# DG 36:6

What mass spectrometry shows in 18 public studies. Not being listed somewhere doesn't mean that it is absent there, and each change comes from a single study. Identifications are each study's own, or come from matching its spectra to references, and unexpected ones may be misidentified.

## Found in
• blood plasma (Homo sapiens) | 4 studies
• eggs (Aedes albopictus) | 1 study
• blood serum (Homo sapiens) | 1 study
• Huh7 cells (Homo sapiens) | 1 study
• Huh-7 Lok cells (Homo sapiens) | 1 study
• K562 cells (Homo sapiens) | 1 study
• liver (Mus musculus) | 1 study
• macrophages (Mus musculus) | 1 study
• skeletal muscle (Mus musculus) | 1 study
• epididymal adipose tissue (Mus musculus) | 1 study
• kidney (Mus musculus) | 1 study
• inguinal adipose tissue (Mus musculus) | 1 study
• perigonadal adipose tissue (Mus musculus) | 1 study
• feces (Mus musculus) | 1 study
• blood plasma (Rattus norvegicus) | 1 study
• supraspinatus muscle (Rattus norvegicus) | 1 study
• distal colon (Rattus norvegicus) | 1 study
• colon (Rattus norvegicus) | 1 study
• intestinal neoplasm (Rattus norvegicus) | 1 study

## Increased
• blood plasma of healthy adults in a meal-challenge crossover study; GLA-rich borage oil meal vs control fat meal, both at 2 h: 5.8× (n=20)
• blood plasma of healthy adults in a meal-challenge crossover study; GLA-rich borage oil meal vs control fat meal, both at 4 h: 5.8× (n=20)
• blood plasma of healthy adults in a meal-challenge crossover study; 2 h after GLA-rich meal vs fasting baseline: 5.8× (n=22)
• blood plasma of healthy adult volunteers; GLA fat meal (4 h) vs control fat meal (4 h): 10× (n=20)
• blood plasma of healthy adult volunteers; 4 h after GLA fat meal vs baseline: 39× (n=22)
• blood plasma of healthy adult humans; 2 h vs 0 h after gamma-linolenic acid fat meal: 4.8× (n=22)
• blood plasma of healthy adult humans; 4 h vs 0 h after gamma-linolenic acid fat meal: 6.1× (n=22)
• blood plasma of healthy adult humans; gamma-linolenic acid fat meal vs control fat meal, at 2 h: 5× (n=20)
• blood plasma of healthy adult humans; gamma-linolenic acid fat meal vs control fat meal, at 4 h: 5.8× (n=20)
• blood plasma of healthy adults; GLA-rich borage oil meal vs control fat meal, 2 h after the meal: 29× (n=20)
• blood plasma of healthy adults; GLA-rich borage oil meal vs control fat meal, 4 h after the meal: 32× (n=20)
• blood plasma of healthy adults; 2 h after GLA-rich borage oil meal vs before the meal: 31× (n=22)
• blood plasma of healthy adults; 4 h after GLA-rich borage oil meal vs before the meal: 37× (n=22)
• colon of rats; fish oil vs no fish oil, both with AOM: 13× (n=3)
• distal colon of rats; fish oil vs no fish oil, without tumor: 9.7× (n=3)
• distal colon of rats; fish oil vs no fish oil, with tumor: 12× (n=3)